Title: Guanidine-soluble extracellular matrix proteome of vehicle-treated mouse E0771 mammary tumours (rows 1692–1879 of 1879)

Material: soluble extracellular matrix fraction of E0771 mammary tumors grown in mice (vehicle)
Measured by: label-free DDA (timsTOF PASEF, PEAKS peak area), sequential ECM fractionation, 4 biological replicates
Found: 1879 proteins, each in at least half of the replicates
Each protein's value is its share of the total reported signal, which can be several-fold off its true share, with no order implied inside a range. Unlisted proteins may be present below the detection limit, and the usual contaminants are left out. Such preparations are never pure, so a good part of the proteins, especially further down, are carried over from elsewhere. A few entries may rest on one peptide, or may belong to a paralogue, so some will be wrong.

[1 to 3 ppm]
Abi1: known location: cytoplasm and nucleus; Abt1: known location: nucleus and nucleolus; Acap1: known location: recycling endosome membrane; Actr1a: known location: cytoplasm and cytoskeleton; Alkbh3: known location: nucleus and cytoplasm; Arhgap17: known location: membrane and cytoplasm; Atf7: known location: nucleus and nucleoplasm; Babam1: known location: cytoplasm and nucleus; Cdc26: known location: nucleus; Cep97: known location: cytoplasm and cytoskeleton; Clk1: known location: nucleus; Cmpk2: known location: mitochondrion; Col4a4: known location: secreted and extracellular space; Cops8: known location: cytoplasm and nucleus; Coro1b: known location: cytoplasm and cytoskeleton; Creld2: known location: endoplasmic reticulum; Crk: known location: cytoplasm and cell membrane; Dap3: known location: mitochondrion; Dbn1: known location: cytoplasm and cell projection; Ehd1: known location: recycling endosome membrane and early endosome membrane; Elp1: known location: cytoplasm and nucleus; Fhl2: known location: cytoplasm and nucleus; Fyco1: known location: cytoplasmic vesicle and autophagosome.
Gabpa: known location: nucleus; Gart; Glg1: known location: cell membrane and Golgi; Gnb1; Gopc: known location: cytoplasm and Golgi; Kdelr1: known location: Golgi and cytoplasmic vesicle; Kpna6: known location: cytoplasm; Lrch3: known location: cytoplasm; Lrrc47; Lsm3: known location: nucleus; Lzts2: known location: cytoplasm and cytoskeleton; M6pr: known location: lysosome; Mecp2: known location: nucleus; Mrpl42: known location: mitochondrion; Mrpl47: known location: mitochondrion; Msh6: known location: nucleus and chromosome; Mylk: known location: cytoplasm and cell projection; Naa15: known location: cytoplasm and nucleus; Nek9: known location: cytoplasm and nucleus; Nopchap1: known location: nucleus; Ntpcr; Nup160: known location: nucleus and nuclear pore complex; Parp3: known location: nucleus and chromosome.
Patl1: known location: cytoplasm and p-body; Pcyt1a: known location: cytoplasm and cytosol; Phactr4: known location: cytoplasm and cell projection; Phax: known location: nucleus and nucleoplasm; Ppp1cb: known location: cytoplasm and nucleus; Ppp6c: known location: mitochondrion and cytoplasm; Preb: known location: endoplasmic reticulum and nucleus; Prkacb: known location: cytoplasm and cell membrane; Prrc2b; Rab8a: known location: cell membrane and Golgi; Ranbp10: known location: cytoplasm and nucleus; Rbm19: known location: nucleus and nucleolus; Rnf2: known location: nucleus and cytoplasm; Rps6ka3: known location: nucleus and cytoplasm; Sdcbp: known location: cell junction and focal adhesion; Serpina3n: known location: secreted; Sgpp1: known location: endoplasmic reticulum and cell membrane; Slu7: known location: nucleus and cytoplasm; Snx12: known location: membrane; Spart: known location: cytoplasm and midbody; Ston1: known location: cytoplasm and membrane; Tamm41: known location: mitochondrion; Tbc1d15: known location: cytoplasm.
Tomm40: known location: mitochondrion; Trim25: known location: cytoplasm and stress granule; Ube3a: known location: cytoplasm and nucleus; Vps35: known location: cytoplasm and membrane; Zc3h13: known location: nucleus and nucleoplasm.

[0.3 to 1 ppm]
Agfg1: known location: nucleus and cytoplasmic vesicle; Ambra1: known location: endoplasmic reticulum and cytoplasm; Arcn1: known location: cytoplasm and Golgi; Arfrp1: known location: Golgi; Arhgap45: known location: cytoplasm and cell projection; Casp1: known location: cytoplasm and cell membrane; Cat: known location: peroxisome; Cbx8: known location: nucleus and chromosome; Ccbe1: known location: secreted; Ccdc127; Ccdc51: known location: mitochondrion; Cenpe: known location: cytoplasm and cytoskeleton; Cep135: known location: cytoplasm and cytoskeleton; Cpsf3: known location: nucleus; Ctr9: known location: nucleus; Cux1: known location: Golgi; Dcaf5; Ddx24: known location: cytoplasm and nucleus; Dst: known location: cytoplasm and cytoskeleton; Efemp1: known location: secreted and extracellular space; Ehmt2: known location: nucleus and chromosome; Eif4e2: known location: cytoplasm and p-body; Fam114a2; Fcho1: known location: membrane and clathrin-coated pit; Fndc3a: known location: Golgi.
Foxk1: known location: nucleus and cytoplasm; Gcc1: known location: cytoplasm and Golgi; Ggct; Gigyf1; Git2; Glyr1: known location: nucleus and chromosome; Gmip; Gnl2: known location: nucleus and nucleolus; Golga4: known location: cytoplasm and Golgi; Gpatch4; Gpnmb: known location: cell membrane and melanosome membrane; Gtpbp1: known location: cytoplasm; Gtse1: known location: cytoplasm and cytoskeleton; Hccs: known location: mitochondrion and membrane; Idh3g: known location: mitochondrion; Ilf2: known location: nucleus and nucleolus; Isy1: known location: nucleus; Itga6: known location: cell membrane; Klf13: known location: nucleus; Lama3: known location: secreted and extracellular space; Lgals7: known location: cytoplasm and nucleus; Lig1: known location: nucleus; Marcksl1: known location: cytoplasm and cytoskeleton; Mrtfa: known location: cytoplasm and nucleus; Mtx1: known location: mitochondrion.
Nacc1: known location: nucleus and cytoplasm; Ncf4: known location: cytoplasm and cytosol; Necap2: known location: cytoplasmic vesicle and clathrin-coated vesicle membrane; Ngdn: known location: nucleus and nucleolus; Nsd3: known location: nucleus and chromosome; Ntn1: known location: secreted and cytoplasm; Nucb2: known location: cytoplasm and perikaryon; Oat: known location: mitochondrion; Ogdh: known location: mitochondrion and nucleus; Osbpl3: known location: endoplasmic reticulum and cytoplasm; Otud6b; P3h3: known location: endoplasmic reticulum; Pak1ip1: known location: nucleus and nucleolus; Pmf1: known location: nucleus and chromosome; Polr1e: known location: nucleus and nucleolus; Polr1g: known location: nucleus and nucleolus; Polr2h: known location: nucleus and nucleolus; Praf2: known location: endosome membrane; Prkar2a: known location: cytoplasm and cell membrane; Psmd12; Ptcd3: known location: mitochondrion; Ptk2: known location: cell junction and focal adhesion; Rab11b: known location: recycling endosome membrane and cytoplasmic vesicle; Rab8b: known location: cell membrane and cytoplasmic vesicle; Rabep1: known location: cytoplasm and early endosome.
Rbbp6: known location: nucleus and nucleolus; Ring1: known location: nucleus; Rnf126: known location: cytoplasm and nucleus; RtcA: known location: nucleus and nucleoplasm; Sarnp: known location: nucleus; Sec23b: known location: cytoplasmic vesicle and copii-coated vesicle membrane; Serping1: known location: secreted; Smarcb1: known location: nucleus; Srpra: known location: endoplasmic reticulum; Ssbp1: known location: mitochondrion; Syap1: known location: cytoplasm and perinuclear region; Tbc1d5: known location: endosome membrane and cytoplasmic vesicle; Themis2: known location: nucleus and cytoplasm; Tial1: known location: nucleus and cytoplasm; Tm9sf4: known location: membrane and Golgi; Trmt10c: known location: mitochondrion; Txlng: known location: nucleus and cytoplasm; Txndc9: known location: cytoplasm and nucleus; Ubxn7: known location: nucleus; Uck2; Utp4: known location: nucleus and nucleolus; Vps72: known location: nucleus; Vta1: known location: cytoplasm and endosome membrane; Wdr18: known location: nucleus and nucleolus; Wdr37: known location: cytoplasm and nucleus.
Wdr43: known location: nucleus and nucleolus; Zmym4; Znf609: known location: nucleus; Znf800: known location: nucleus; Zwint: known location: nucleus and chromosome.

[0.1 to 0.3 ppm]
Cfd: known location: secreted; Cttnbp2nl: known location: cell projection and lamellipodium; Dmap1: known location: nucleus and cytoplasm; Gbp5: known location: cytoplasmic vesicle membrane and Golgi; Pafah1b3: known location: cytoplasm; Pou2f2: known location: cytoplasm and nucleus; Racgap1: known location: nucleus and cytoplasm; Utp15: known location: nucleus and nucleolus; Zcchc8: known location: nucleus and nucleoplasm.